Felis catus EIF2S3, protein-synthesizing GTPase

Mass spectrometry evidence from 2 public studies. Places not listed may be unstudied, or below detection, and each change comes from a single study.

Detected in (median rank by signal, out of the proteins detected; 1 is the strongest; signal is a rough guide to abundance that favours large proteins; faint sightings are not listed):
renal cortex	rank 720 of 2600 (1 study)
renal medulla	rank 1100 of 2400 (1 study)
oocytes	rank 2200 of 3200 (1 study)